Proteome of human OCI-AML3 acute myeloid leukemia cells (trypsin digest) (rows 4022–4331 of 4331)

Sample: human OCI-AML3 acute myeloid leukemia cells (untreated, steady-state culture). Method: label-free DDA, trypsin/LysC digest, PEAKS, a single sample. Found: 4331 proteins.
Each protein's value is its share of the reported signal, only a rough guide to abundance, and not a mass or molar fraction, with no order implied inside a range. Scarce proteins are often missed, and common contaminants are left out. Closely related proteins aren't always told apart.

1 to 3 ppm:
symbol	description
ABT1	Activator of basal transcription 1
ACOT9	Acyl-coenzyme A thioesterase 9, mitochondrial
ACTR6	Actin-related protein 6
ADAM15	Disintegrin and metalloproteinase domain-containing protein 15
ADAM9	Disintegrin and metalloproteinase domain-containing protein 9
AGL	Glycogen debranching enzyme
AGO1	Protein argonaute-1
AGO2	Protein argonaute-2
AGT	Angiotensinogen
AIFM2	Ferroptosis suppressor protein 1
AKT1S1	Proline-rich AKT1 substrate 1
ALAS1	5-aminolevulinate synthase, non-specific, mitochondrial
ALDH3A2	Aldehyde dehydrogenase family 3 member A2
ALG10B	Dol-P-Glc:Glc(2)Man(9)GlcNAc(2)-PP-Dol alpha-1,2-glucosyltransferase
ALG5	Dolichyl-phosphate beta-glucosyltransferase
ALKBH3	Alpha-ketoglutarate-dependent dioxygenase alkB homolog 3
ALKBH4	Alpha-ketoglutarate-dependent dioxygenase alkB homolog 4
ALKBH8	tRNA (carboxymethyluridine(34)-5-O)-methyltransferase ALKBH8
AMOTL1	Angiomotin-like protein 1
ANKRD22	Ankyrin repeat domain-containing protein 22
ANKZF1	tRNA endonuclease ANKZF1
ANO6	Anoctamin-6
AP1S2	AP-1 complex subunit sigma-2
APLF	Aprataxin and PNK-like factor
ARHGAP12	Rho GTPase-activating protein 12
ARHGEF11	Rho guanine nucleotide exchange factor 11
ARMCX3	Armadillo repeat-containing X-linked protein 3
ARSA	Arylsulfatase A
ASPM	Abnormal spindle-like microcephaly-associated protein
ATE1	Arginyl-tRNA--protein transferase 1
ATG2A	Autophagy-related protein 2 homolog A
ATG5	Autophagy protein 5
ATP6V0A1	V-type proton ATPase 116 kDa subunit a 1
AZI2	5-azacytidine-induced protein 2
BAG4	BAG family molecular chaperone regulator 4
C9orf85	Uncharacterized protein C9orf85
CAMK1D	Calcium/calmodulin-dependent protein kinase type 1D
CAND2	Cullin-associated NEDD8-dissociated protein 2
CARNMT1	Carnosine N-methyltransferase
CASC3	Protein CASC3
CASK	Peripheral plasma membrane protein CASK
CBX4	E3 SUMO-protein ligase CBX4
CCDC9	Coiled-coil domain-containing protein 9
CD14	Monocyte differentiation antigen CD14
CDAN1	Codanin-1
CDCA2	Cell division cycle-associated protein 2
CDK5RAP3	CDK5 regulatory subunit-associated protein 3
CENPA	Histone H3-like centromeric protein A
CGREF1	Cell growth regulator with EF hand domain protein 1
CHD8	Chromodomain-helicase-DNA-binding protein 8
CHML	Rab proteins geranylgeranyltransferase component A 2
CHST13	Carbohydrate sulfotransferase 13
CHTF18	Chromosome transmission fidelity protein 18 homolog
CIAO3	Cytosolic iron-sulfur assembly component 3
CIR1	Corepressor interacting with RBPJ 1
CLASP1	CLIP-associating protein 1
COA1	Cytochrome c oxidase assembly factor 1 homolog
COA6	Cytochrome c oxidase assembly factor 6 homolog
COG1	Conserved oligomeric Golgi complex subunit 1
CRBN	Protein cereblon
CSPP1	Centrosome and spindle pole-associated protein 1
DCAF16	DDB1- and CUL4-associated factor 16
DCP2	m7GpppN-mRNA hydrolase
DDX19A	ATP-dependent RNA helicase DDX19A
DENND5A	DENN domain-containing protein 5A
DERA	Deoxyribose-phosphate aldolase
DHX35	Probable ATP-dependent RNA helicase DHX35
DLGAP5	Disks large-associated protein 5
DNAAF5	Dynein axonemal assembly factor 5
DNAJB14	DnaJ homolog subfamily B member 14
DPCD	Protein DPCD
DPY19L1	Protein C-mannosyl-transferase DPY19L1
DUS1L	tRNA-dihydrouridine(16/17) synthase [NAD(P)(+)]-like
EEF1A2	Elongation factor 1-alpha 2
EFR3A	Protein EFR3 homolog A
EIF2D	Eukaryotic translation initiation factor 2D
ELP5	Elongator complex protein 5
ENDOD1	Endonuclease domain-containing 1 protein
ESS2	Splicing factor ESS-2 homolog
EXOG	Nuclease EXOG, mitochondrial
FAM111A	Serine protease FAM111A
FBXO45	F-box/SPRY domain-containing protein 1
FCHSD1	F-BAR and double SH3 domains protein 1
FIBP	Acidic fibroblast growth factor intracellular-binding protein
FKBP8	Peptidyl-prolyl cis-trans isomerase FKBP8
FN3KRP	Ketosamine-3-kinase
FRY	Protein furry homolog
GALE	UDP-glucose 4-epimerase
GALNS	N-acetylgalactosamine-6-sulfatase
GCC2	GRIP and coiled-coil domain-containing protein 2
GDAP2	Ganglioside-induced differentiation-associated protein 2
GEN1	Flap endonuclease GEN homolog 1
GFM2	Ribosome-releasing factor 2, mitochondrial
GIGYF1	GRB10-interacting GYF protein 1
GLS	Glutaminase kidney isoform, mitochondrial
GLT8D1	Glycosyltransferase 8 domain-containing protein 1
GOLM1	Golgi membrane protein 1
GPALPP1	GPALPP motifs-containing protein 1
GPN1	GPN-loop GTPase 1
GTPBP6	Putative GTP-binding protein 6
H3-3A	Histone H3.3
HDAC10	Polyamine deacetylase HDAC10
HDAC6	Protein deacetylase HDAC6
HDHD3	Haloacid dehalogenase-like hydrolase domain-containing protein 3
HECTD3	E3 ubiquitin-protein ligase HECTD3
HELZ2	3'-5' exoribonuclease HELZ2
HIF1AN	Hypoxia-inducible factor 1-alpha inhibitor
HIRA	Protein HIRA
HMGXB4	HMG domain-containing protein 4
HPS5	BLOC-2 complex member HPS5
HS1BP3	HCLS1-binding protein 3
HS2ST1	Heparan sulfate 2-O-sulfotransferase 1
HSPA2	Heat shock-related 70 kDa protein 2
HUS1	Checkpoint protein HUS1
ICE1	Little elongation complex subunit 1
IFIH1	Interferon-induced helicase C domain-containing protein 1
IFRD1	Interferon-related developmental regulator 1
IL10RB	Interleukin-10 receptor subunit beta
IL12RB1	Interleukin-12 receptor subunit beta-1
ILVBL	2-hydroxyacyl-CoA lyase 2
INTS10	Integrator complex subunit 10
INTS12	Integrator complex subunit 12
INTS2	Integrator complex subunit 2
IRF2	Interferon regulatory factor 2
IRF7	Interferon regulatory factor 7
ISCA2	Iron-sulfur cluster assembly 2 homolog, mitochondrial
IST1	IST1 homolog
ITCH	E3 ubiquitin-protein ligase Itchy homolog
ITGA3	Integrin alpha-3
JMJD4	2-oxoglutarate and iron-dependent oxygenase JMJD4
JMY	Junction-mediating and -regulatory protein
KANSL3	KAT8 regulatory NSL complex subunit 3
KAT14	Cysteine-rich protein 2-binding protein
KAT6A	Histone acetyltransferase KAT6A
KCTD10	BTB/POZ domain-containing adapter for CUL3-mediated RhoA degradation protein 3
KIAA2013	Uncharacterized protein KIAA2013
KMT2C	Histone-lysine N-methyltransferase 2C
KYAT1	Kynurenine--oxoglutarate transaminase 1
LANCL2	LanC-like protein 2
LAS1L	Ribosomal biogenesis protein LAS1L
LATS1	Serine/threonine-protein kinase LATS1
LPCAT3	Lysophospholipid acyltransferase 5
LPIN1	Phosphatidate phosphatase LPIN1
LRP1	Prolow-density lipoprotein receptor-related protein 1
LYPLAL1	Lysophospholipase-like protein 1
MAP7D3	MAP7 domain-containing protein 3
ME1	NADP-dependent malic enzyme
MED20	Mediator of RNA polymerase II transcription subunit 20
MGME1	Mitochondrial genome maintenance exonuclease 1
MIB1	E3 ubiquitin-protein ligase MIB1
MIER1	Mesoderm induction early response protein 1
MIS18BP1	Mis18-binding protein 1
MLKL	Mixed lineage kinase domain-like protein
MLLT10	Protein AF-10
MND1	Meiotic nuclear division protein 1 homolog
MRPL21	Large ribosomal subunit protein bL21m
MRPS15	Small ribosomal subunit protein uS15m
MRPS21	Small ribosomal subunit protein bS21m
MRPS28	Small ribosomal subunit protein bS1m
MSRB2	Methionine-R-sulfoxide reductase B2, mitochondrial
MTA3	Metastasis-associated protein MTA3
MTAP	S-methyl-5'-thioadenosine phosphorylase
MTM1	Myotubularin
MTMR9	Myotubularin-related protein 9
MTNAP1	Mitochondrial nucleoid-associated protein 1
MYADM	Myeloid-associated differentiation marker
NAA30	N-alpha-acetyltransferase 30
NBEAL2	Neurobeachin-like protein 2
NCKAP5L	Nck-associated protein 5-like
NCKIPSD	NCK-interacting protein with SH3 domain
NDUFA11	NADH dehydrogenase [ubiquinone] 1 alpha subcomplex subunit 11
NEDD9	Enhancer of filamentation 1
NEU1	Sialidase-1
NFATC1	Nuclear factor of activated T-cells, cytoplasmic 1
NFKBIL1	NF-kappa-B inhibitor-like protein 1
NGRN	Neugrin
NIBAN2	Protein Niban 2
NTHL1	Endonuclease III-like protein 1
NUP214	Nuclear pore complex protein Nup214
OASL	2'-5'-oligoadenylate synthase-like protein
OCRL	Inositol polyphosphate 5-phosphatase OCRL
OPTN	Optineurin
OSMR	Oncostatin-M-specific receptor subunit beta
P2RX7	P2X purinoceptor 7
P2RY8	S-geranylgeranyl-glutathione receptor P2RY8
PABPC4	Polyadenylate-binding protein 4
PANK1	Pantothenate kinase 1
PANX1	Pannexin-1
PARP4	Protein mono-ADP-ribosyltransferase PARP4
PDZD8	PDZ domain-containing protein 8
PHACTR4	Phosphatase and actin regulator 4
PHLDB1	Pleckstrin homology-like domain family B member 1
PIBF1	Progesterone-induced-blocking factor 1
PIGN	GPI ethanolamine phosphate transferase 1
PIK3C2A	Phosphatidylinositol 4-phosphate 3-kinase C2 domain-containing subunit alpha
PIP5K1C	Phosphatidylinositol 4-phosphate 5-kinase type-1 gamma
PISD	Phosphatidylserine decarboxylase proenzyme, mitochondrial
PITPNM1	Membrane-associated phosphatidylinositol transfer protein 1
PODXL	Podocalyxin
PPP1R35	Protein phosphatase 1 regulatory subunit 35
PRDM15	PR domain zinc finger protein 15
PRKD2	Serine/threonine-protein kinase D2
PRPF18	Pre-mRNA-splicing factor 18
PRPF39	Pre-mRNA-processing factor 39
PRR3	Proline-rich protein 3
PSTPIP1	Proline-serine-threonine phosphatase-interacting protein 1
PTCD1	Pentatricopeptide repeat-containing protein 1, mitochondrial
PTPMT1	Phosphatidylglycerophosphatase and protein-tyrosine phosphatase 1
RAB11FIP1	Rab11 family-interacting protein 1
RABIF	Guanine nucleotide exchange factor MSS4
RAD17	Cell cycle checkpoint protein RAD17
RAD51	DNA repair protein RAD51 homolog 1
RAD51C	DNA repair protein RAD51 homolog 3
RAF1	RAF proto-oncogene serine/threonine-protein kinase
RALBP1	RalA-binding protein 1
RANGRF	Ran guanine nucleotide release factor
RASA2	Ras GTPase-activating protein 2
RBBP6	E3 ubiquitin-protein ligase RBBP6
RBM47	RNA-binding protein 47
RELCH	RAB11-binding protein RELCH
RET	Proto-oncogene tyrosine-protein kinase receptor Ret
RFXAP	Regulatory factor X-associated protein
RHOT1	Mitochondrial Rho GTPase 1
RNF123	E3 ubiquitin-protein ligase RNF123
RNF167	E3 ubiquitin-protein ligase RNF167
RPP40	Ribonuclease P protein subunit p40
RTN4IP1	NAD(P)H oxidoreductase RTN4IP1, mitochondrial
RWDD1	RWD domain-containing protein 1
SACS	Sacsin
SCNM1	Sodium channel modifier 1
SELENOI	Ethanolaminephosphotransferase 1
SEPTIN10	Septin-10
SH3PXD2A	SH3 and PX domain-containing protein 2A
SHQ1	Protein SHQ1 homolog
SLC12A4	Solute carrier family 12 member 4
SLC20A2	Sodium-dependent phosphate transporter 2
SLC30A9	Proton-coupled zinc antiporter SLC30A9, mitochondrial
SLC35A4	SLC35A4 upstream open reading frame protein
SLC35F2	Solute carrier family 35 member F2
SLC52A2	Solute carrier family 52, riboflavin transporter, member 2
SLC5A3	Sodium/myo-inositol cotransporter
SLITRK4	SLIT and NTRK-like protein 4
SMG6	Telomerase-binding protein EST1A
SNX18	Sorting nexin-18
SOWAHD	Ankyrin repeat domain-containing protein SOWAHD
SPA17	Sperm surface protein Sp17
SPG11	Spatacsin
SWAP70	Switch-associated protein 70
SYNE3	Nesprin-3
TAF6	Transcription initiation factor TFIID subunit 6
TARBP2	RISC-loading complex subunit TARBP2
TBC1D10B	TBC1 domain family member 10B
TCAF1	TRPM8 channel-associated factor 1
TIMELESS	Protein timeless homolog
TJAP1	Tight junction-associated protein 1
TMEM41A	Transmembrane protein 41A
TNFRSF10B	Tumor necrosis factor receptor superfamily member 10B
TNRC18	Trinucleotide repeat-containing gene 18 protein
TNS1	Tensin-1
TOLLIP	Toll-interacting protein
TRIM56	E3 ubiquitin-protein ligase TRIM56
TSPAN14	Tetraspanin-14
TUBGCP4	Gamma-tubulin complex component 4
TUT4	Terminal uridylyltransferase 4
TUT7	Terminal uridylyltransferase 7
TYW5	tRNA wybutosine-synthesizing protein 5
UBAP1	Ubiquitin-associated protein 1
UBE2J1	Ubiquitin-conjugating enzyme E2 J1
UBE2L6	Ubiquitin/ISG15-conjugating enzyme E2 L6
UBFD1	Ubiquitin domain-containing protein UBFD1
UBN2	Ubinuclein-2
UBR3	E3 ubiquitin-protein ligase UBR3
UFSP2	Ufm1-specific protease 2
USP18	Ubl carboxyl-terminal hydrolase 18
USP34	Ubiquitin carboxyl-terminal hydrolase 34
VLDLR	Very low-density lipoprotein receptor
VPS13A	Intermembrane lipid transfer protein VPS13A
VPS35L	VPS35 endosomal protein-sorting factor-like
VPS37B	Vacuolar protein sorting-associated protein 37B
XPC	DNA repair protein complementing XP-C cells
YEATS2	YEATS domain-containing protein 2
YTHDC2	3'-5' RNA helicase YTHDC2
YTHDF1	YTH domain-containing family protein 1
ZCCHC4	rRNA N(6)-adenosine-methyltransferase ZCCHC4
ZFP36L2	mRNA decay activator protein ZFP36L2
ZNF280C	Zinc finger protein 280C
ZNF280D	Zinc finger protein 280D
ZNF292	Zinc finger protein 292
ZNF414	Zinc finger protein 414
ZNF48	Zinc finger protein 48
ZNHIT2	Zinc finger HIT domain-containing protein 2
ZNHIT6	Box C/D snoRNA protein 1
ZYG11B	Protein zyg-11 homolog B

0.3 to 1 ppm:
gene_name	name
ACTR5	Actin-related protein 5
BCAP29	B-cell receptor-associated protein 29
CDC27	Cell division cycle protein 27 homolog
CENPB	Major centromere autoantigen B
CLSPN	Claspin
FAM114A1	Protein NOXP20
FBRSL1	Fibrosin-1-like protein
HSDL1	Inactive hydroxysteroid dehydrogenase-like protein 1
MICAL3	[F-actin]-monooxygenase MICAL3
MILR1	Allergin-1
PSME4	Proteasome activator complex subunit 4
RHOF	Rho-related GTP-binding protein RhoF
SLFN5	Schlafen family member 5
TMEM164	Transmembrane protein 164
UBN1	Ubinuclein-1
ZNF317	Zinc finger protein 317
ZNF445	Zinc finger protein 445